# Magix, PDZ domain-containing protein MAGIX, Mus musculus

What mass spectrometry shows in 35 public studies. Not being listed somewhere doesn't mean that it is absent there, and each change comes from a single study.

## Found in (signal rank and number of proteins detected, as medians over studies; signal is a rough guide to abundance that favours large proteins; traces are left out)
hepatocytes: no. 2900 of 5900 (2 studies, 2100 to 3700)
liver: no. 3500 of 6400 (28 studies, middle half 3100 to 4100)
kidney: no. 6300 of 11000 (1 study)

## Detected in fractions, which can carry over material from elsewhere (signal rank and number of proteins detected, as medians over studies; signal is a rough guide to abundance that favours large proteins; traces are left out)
liver, nuclear extract: no. 1000 of 6500 (1 study)

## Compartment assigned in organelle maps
plasma membrane: liver

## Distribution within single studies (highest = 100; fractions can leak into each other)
liver 100, kidney 63, brain 35

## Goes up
NPLC0393 vs no NPLC0393, both with CCl4 — liver of male C57BL/6 mice — 1.4-fold (n=3)
4 weeks vs 1 week of age — liver of C57BL/6J mice — 2-fold (n=10)

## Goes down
liver-specific Lonp1 knockout vs wild type — liver of mice — 2.5-fold (n=3)
hepatocyte-specific Atg7 knockout vs control — cytoplasmic fraction of livers from 3-month-old C57BL/6 mice — 3.8-fold
24 h 2D culture of primary hepatocytes vs whole liver — primary hepatocytes isolated from liver of adult male C57BL/6NTac mice and 2D-cultured vs liver of adult male C57BL/6NTac mice — 2.3-fold (n=8)

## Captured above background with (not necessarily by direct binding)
CLOCK pull-down vs IgG control, ZT4 — chromatin immunoprecipitates from formaldehyde-crosslinked kidney of C57BL/6N mice — quantified only in CLOCK ZT4 (n=4)
TRF2 ChIP vs IgG ChIP — ChIP pull-downs of crosslinked chromatin from mouse liver — 2.3-fold (n=4)
CLOCK pull-down vs IgG control, ZT7 — chromatin immunoprecipitates from formaldehyde-crosslinked liver of C57BL/6N mice — 4.9-fold (n=4)
GST-Zfp697 pull-down vs GST alone — GST pull-downs from nuclear extracts of livers of adult male C57BL/6N mice — quantified only in GST-Zfp697 (n=3)

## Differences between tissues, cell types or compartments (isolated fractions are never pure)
kidney vs liver, ZT4 — Mus musculus nuclear extract — 2.8-fold lower (n=3)
kidney vs liver, ZT7 — Mus musculus nuclear extract — 3.1-fold lower (n=3)
kidney vs liver, ZT10 — Mus musculus nuclear extract — 3-fold lower (n=3)
liver vs brain — Mus musculus — 2.8-fold higher (n=2)
lung vs liver, ZT7 — Mus musculus nuclear extract — 7.1-fold lower (n=3)
lung vs liver, ZT10 — Mus musculus nuclear extract — 3.4-fold lower (n=3)

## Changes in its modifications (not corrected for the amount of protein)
S261 phosphorylation (Q4KL35): long-acting glucagon analogue vs vehicle, chow diet — liver of mice — 2.7-fold lower (n=4)